**Homo sapiens Vacuolar protein sorting-associated protein 8 homolog (VPS8) (entries 1 to 184 of 369)**

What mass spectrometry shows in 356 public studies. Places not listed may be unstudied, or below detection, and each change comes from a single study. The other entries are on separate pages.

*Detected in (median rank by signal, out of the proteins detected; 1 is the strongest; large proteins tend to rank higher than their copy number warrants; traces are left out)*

CA1 region of hippocampus: no. 160 of 5300 (1 study)
2-cell embryo: no. 530 of 6100 (1 study)
germinal vesicle oocytes: no. 640 of 6000 (1 study)
synovial membrane: no. 700 of 7000 (1 study)
mesangial cells: no. 1000 of 6800 (1 study)
hippocampus: no. 1000 of 4700 (2 studies, 140 to 1900)
iPSC-derived midbrain progenitor cells: no. 1600 of 6700 (1 study)
iPSC-derived neuronal cells: no. 1800 of 7600 (1 study)
TEX cells: no. 1700 of 6800 (1 study)
D283 Med cells: no. 2100 of 9600 (1 study)
iPSC-derived cortical neurons: no. 1500 of 4600 (1 study)
MCF7 and T47D cells: no. 1900 of 7400 (1 study)
prefrontal cortex: no. 2100 of 8500 (1 study)
perirhinal cortex: no. 1600 of 4900 (1 study)
TIG-3 cells: no. 1900 of 6700 (1 study)
skeletal muscle: no. 1700 of 5100 (1 study)
kidney tubular epithelial cells: no. 2300 of 9200 (1 study)
BT-20 cells: no. 2300 of 8100 (1 study)
OCI-Ly1 cells: no. 2200 of 7900 (1 study)
MRC-5 cells: no. 2000 of 5900 (1 study)
pancreatic tumor: no. 2400 of 8200 (2 studies, 1900 to 2900)
GSC456 glioblastoma stem cells: no. 2200 of 7000 (1 study)
ARPE-19 cells: no. 2400 of 8300 (1 study)
iPSC-derived neural cells: no. 2400 of 8300 (1 study)
blood platelets: no. 1700 of 4100 (1 study)
NALM-6 cells: no. 2500 of 8100 (1 study)
retinal pigment epithelium: no. 2300 of 7100 (1 study)
HFFF-TERT fibroblasts (Homo sapiens with Human betaherpesvirus 5): no. 2300 of 7000 (2 studies, 2300 to 2400)
MRC-5 cells (Homo sapiens with Simian adenovirus Y25 with Severe acute respiratory syndrome coronavirus 2): no. 2100 of 5900 (1 study)
induced neurons: no. 2500 of 7600 (3 studies, 1800 to 3500)
K029A cells: no. 2300 of 6600 (1 study)
pleura: no. 2100 of 5500 (1 study)
iPSC-derived macrophages: no. 2500 of 7200 (2 studies, 2400 to 2600)
SK-BR-3 cells: no. 2200 of 5600 (1 study)
JJN-3 cells: no. 2800 of 8400 (1 study)
iPSC-derived microglia: no. 2500 of 6700 (2 studies, 1400 to 3600)
iPSC-derived astrocytes (Homo sapiens with JC polyomavirus): no. 2700 of 7600 (1 study)
sperm: no. 2500 of 6800 (2 studies, 1600 to 3500)
renal proximal tubular epithelial cells: no. 2700 of 7500 (1 study)
KBM-7 cells: no. 2700 of 7500 (1 study)
anterior lens capsule: no. 2300 of 5500 (1 study)
1321N1 cells: no. 3300 of 11000 (1 study)
HCCLM3 cells: no. 2400 of 5800 (1 study)
renal proximal tubular epithelial cells (Homo sapiens with BK polyomavirus): no. 2800 of 7500 (1 study)
fibroblasts (Homo sapiens with Murine respirovirus): no. 2700 of 7300 (1 study)
blood neutrophils: no. 2100 of 4400 (4 studies, 850 to 2600)
THP-1 macrophages (Homo sapiens with Vaccinia virus): no. 2800 of 7200 (1 study)
fibroblasts: no. 2700 of 7000 (2 studies, 2600 to 2900)
brain: no. 2500 of 5700 (2 studies, 2200 to 2800)
urothelial cells: no. 2900 of 7500 (1 study)
fibroblasts (Homo sapiens with human cytomegalovirus): no. 2700 of 6600 (1 study)
iPSC-derived retinal pigment epithelium: no. 2900 of 7600 (1 study)
urothelial cells (Homo sapiens with BK polyomavirus): no. 2900 of 7500 (1 study)
white matter: no. 2800 of 6900 (1 study)
THP-1 macrophages: no. 2900 of 7100 (1 study)
low-grade serous ovarian cancer cells: no. 2000 of 3400 (1 study)
peripheral blood leukocytes: no. 2200 of 4100 (1 study)
liver sinusoidal endothelial cells: no. 2900 of 6800 (1 study)
NCI-H929 cells: no. 3200 of 8500 (1 study)
midbrain organoids: no. 2800 of 6300 (1 study)
lentoid bodies: no. 3300 of 8700 (1 study)
iPSC-derived dopaminergic neurons: no. 3300 of 8800 (1 study)
medulloblastoma tumor: no. 3200 of 8300 (1 study)
neutrophils: no. 2000 of 3200 (3 studies, 1800 to 3100)
organotypic epidermis: no. 2900 of 6700 (1 study)
MDA-MB-231-LM2 cells: no. 2700 of 5600 (1 study)
low-density neutrophils: no. 2100 of 3200 (1 study)
cortical organoids: no. 2700 of 5400 (2 studies, 2500 to 2900)
foreskin fibroblasts: no. 3200 of 7200 (1 study)
mesenchymal stem cells: no. 3100 of 6900 (2 studies, 2300 to 4000)
U937 cells: no. 3000 of 6400 (3 studies, 2400 to 4200)
cerebral organoids: no. 3200 of 7200 (4 studies, 2300 to 4600)
HFFF-TERT fibroblasts: no. 3100 of 6900 (2 studies, 2600 to 3700)
hepatic stellate cells: no. 3000 of 6400 (1 study)
cardiac endothelial cells: no. 3500 of 8400 (1 study)
naive T cells: no. 2800 of 5400 (1 study)
memory T cells: no. 2800 of 5500 (1 study)
cultured breast cell line: no. 3200 of 6900 (1 study)
medulloblastoma: no. 3300 of 7700 (2 studies, 3200 to 3500)
HFFF-TERT fibroblasts (Homo sapiens with Vaccinia virus): no. 3200 of 6900 (2 studies, 2600 to 3700)
differentiated neural progenitor cells: no. 2900 of 5900 (1 study)
KM12L4a cells: no. 2900 of 5600 (1 study)
peripheral blood mononuclear cells: no. 3000 of 5900 (3 studies, 2700 to 3400)
1BR3-hTERT cells: no. 3300 of 7400 (1 study)
MCF7 cells: no. 3200 of 6900 (11 studies, middle half 2800 to 4200)
cardiac organoids: no. 3100 of 6600 (1 study)
BT-549 cells: no. 3200 of 7000 (1 study)
THP-1 cells: no. 2800 of 5100 (3 studies, 1900 to 4400)
T47D cells: no. 3000 of 5900 (3 studies, 2400 to 3900)
intestinal epithelial cell monolayers: no. 2900 of 5500 (1 study)
NCI-H660 cells: no. 3800 of 9500 (1 study)
CD34+ hematopoietic stem/progenitor cells: no. 3300 of 7000 (1 study)
placenta barrier model: no. 3300 of 7000 (1 study)
temporal cortex: no. 2700 of 4800 (2 studies, 2700 to 2800)
MM.1S cells: no. 3300 of 7000 (3 studies, 2800 to 3500)
COR-L24 cells: no. 3700 of 8500 (1 study)
HFFF-TERT fibroblasts (Homo sapiens with human cytomegalovirus): no. 3100 of 5800 (1 study)
RC-K8 cells: no. 3600 of 7800 (1 study)
HFFF2 cells (Homo sapiens with Human betaherpesvirus 5): no. 3300 of 6800 (1 study)
lung: no. 4000 of 9800 (2 studies)
embryonic stem cells: no. 3800 of 9000 (3 studies, 3700 to 4800)
MEL202 R625G-DEG cells: no. 3600 of 7900 (1 study)
Hs 578T cells: no. 3000 of 5500 (1 study)
HUVEC: no. 3600 of 7500 (4 studies, 3200 to 5000)
fibroblasts (Homo sapiens with Human betaherpesvirus 5): no. 3400 of 6900 (1 study)
kidney cortex: no. 3200 of 6200 (1 study)
Ewing sarcoma cells: no. 3500 of 7300 (1 study)
kidney endothelial cells: no. 3800 of 8500 (1 study)
skin-derived mast cells: no. 2700 of 4100 (1 study)
osteoblasts: no. 3500 of 7100 (1 study)
Jurkat cells: no. 3600 of 7200 (8 studies, middle half 3200 to 5000)
mammary xenograft tumor (Homo sapiens with Mus musculus): no. 3800 of 8100 (1 study)
subcutaneous adipose tissue: no. 2600 of 3900 (1 study)
SW1990 cells: no. 3500 of 7000 (1 study)
lung endothelial cells: no. 3900 of 8500 (1 study)
VCaP cells: no. 3500 of 7100 (1 study)
HFFF2 cells: no. 3500 of 6700 (1 study)
tumor: no. 3400 of 6200 (1 study)
T2 cells: no. 2900 of 4700 (1 study)
pancreatic neuroendocrine neoplasm: no. 3600 of 7000 (1 study)
Panc 10.05 cells: no. 3200 of 5500 (1 study)
colorectal tumor: no. 4300 of 10000 (1 study)
dermal microvascular endothelial cells: no. 3500 of 6700 (2 studies, 2900 to 4100)
MEG-01 cells: no. 3700 of 7300 (2 studies, 3500 to 3800)
blood outgrowth endothelial cells: no. 3900 of 8300 (1 study)
A549 cells (Homo sapiens with Influenza A virus): no. 4000 of 8800 (2 studies, 3500 to 4600)
SaOS-2 cells: no. 3600 of 7000 (1 study)
Panc-1 cells: no. 3500 of 6600 (5 studies, 2200 to 5500)
monocyte-derived macrophages: no. 3300 of 5800 (2 studies, 3100 to 3500)
LM2 cells: no. 3700 of 7400 (1 study)
liver endothelial cells: no. 4000 of 8400 (1 study)
limbal epithelial stem cells: no. 2800 of 4100 (1 study)
Kasumi-1 cells: no. 3100 of 5000 (2 studies, 2700 to 3500)
kidney tubules: no. 3100 of 5000 (1 study)
A673 cells: no. 3500 of 6300 (1 study)
iPSC-derived neurons: no. 3800 of 7500 (4 studies, 2800 to 5300)
mobilized peripheral blood CD34+ cells: no. 4000 of 8300 (1 study)
BT-474 cells: no. 3900 of 7700 (2 studies, 2500 to 5300)
endothelial colony forming cells: no. 4100 of 8300 (1 study)
iPSC-derived myoblasts: no. 3400 of 5700 (1 study)
neurons: no. 3400 of 5800 (1 study)
HMC3 cells: no. 4100 of 8200 (1 study)
microglia: no. 3800 of 7200 (1 study)
pericytes: no. 3600 of 6500 (1 study)
enteroids: no. 3600 of 6300 (1 study)
gingival fibroblasts (Homo sapiens with Human alphaherpesvirus 1): no. 3200 of 5200 (1 study)
melanoma: no. 3900 of 7400 (2 studies, 3700 to 4100)
bone marrow plasma cells: no. 3500 of 5900 (1 study)
telencephalic organoids: no. 3500 of 5900 (1 study)
bone marrow mesenchymal stromal cells: no. 3500 of 5800 (1 study)
HL-60 cells: no. 3500 of 5700 (1 study)
TT cells: no. 4100 of 8100 (1 study)
AML cells: no. 3600 of 6000 (1 study)
MDA-MB-231 cells: no. 3900 of 7000 (7 studies, 2800 to 5700)
RCC4 cells: no. 3700 of 6300 (1 study)
iPSC-derived cardiac cells: no. 3800 of 6800 (1 study)
double-positive cells: no. 3500 of 5800 (1 study)
ovarian tumor: no. 4000 of 7300 (3 studies, 1800 to 4800)
PC-3 cells: no. 3900 of 7200 (4 studies, 1100 to 4200)
HMy2.C1R cells: no. 4100 of 7700 (1 study)
lung microvascular endothelial cells: no. 3200 of 4600 (1 study)
dermal fibroblasts: no. 3700 of 6400 (3 studies, 3600 to 3900)
dentate gyrus: no. 3300 of 4900 (1 study)
HEL92.1.7 cells: no. 3600 of 5800 (1 study)
brain endothelial cells: no. 4300 of 8500 (1 study)
MDA-MB-468 cells: no. 4300 of 8200 (2 studies, 3000 to 5600)
KM12 cells: no. 3900 of 6700 (1 study)
breast tumor: no. 3900 of 6700 (1 study)
SNU-C5 cells (Homo sapiens with Escherichia coli): no. 4500 of 9100 (1 study)
cancer-associated fibroblasts: no. 3900 of 6700 (2 studies, 3500 to 4300)
HT-1080 cells: no. 4400 of 8500 (2 studies, 3700 to 5100)
SH-SY5Y cells: no. 4100 of 7500 (10 studies, middle half 3100 to 4400)
KG-1a cells: no. 3700 of 6000 (1 study)
Calu-3 cells (Homo sapiens with Severe acute respiratory syndrome coronavirus 2): no. 4100 of 7500 (2 studies, 3000 to 5300)
SKM-1 cells: no. 3700 of 6000 (1 study)
lymphoma cell lines: no. 4600 of 9100 (1 study)
substantia nigra: no. 3500 of 5200 (1 study)
NB1 cells: no. 4400 of 8300 (2 studies, 3200 to 5500)
aortic endothelial cells: no. 4400 of 8600 (1 study)
SW620 cells: no. 4000 of 6800 (3 studies, 2500 to 4400)
SNU-C5 cells: no. 4300 of 8000 (1 study)
ME-1 cells: no. 3700 of 5800 (1 study)
hTERT RPE-1 cells: no. 4300 of 7800 (2 studies, 3600 to 5000)
iPSC-derived astrocytes: no. 4000 of 6900 (2 studies, 3200 to 4900)